Allolithocholic acid

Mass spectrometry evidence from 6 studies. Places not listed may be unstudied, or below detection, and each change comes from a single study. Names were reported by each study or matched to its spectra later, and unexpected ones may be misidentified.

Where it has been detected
• blood serum (Homo sapiens) [3 studies]
• cecal contents (Mus musculus) [1 study]
• cecal contents (Mus musculus with Lactiplantibacillus plantarum) [1 study]
• feces (Mus musculus) [1 study]

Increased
• feces of healthy adult humans | centenarians vs young adults (21-55 years) | 10x (n=48)
• feces of healthy adult humans | centenarians vs elderly (85-89 years) | 3.8x (n=108)

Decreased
• serum of adults with cholelithiasis vs serum of adults | cholelithiasis with Liver-Gallbladder Damp-Heat syndrome vs healthy | 2.4x (n=28)